Danio rerio matr3l1.2 – Matrin 3-like 1.1

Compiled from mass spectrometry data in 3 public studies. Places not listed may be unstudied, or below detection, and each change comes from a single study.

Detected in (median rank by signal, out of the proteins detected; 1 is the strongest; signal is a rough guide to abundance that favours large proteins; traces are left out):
- embryo	rank 1300 of 7700 (1 study)
- larva	rank 1200 of 6000 (1 study)
- PAC2 cells	rank 1300 of 6400 (1 study)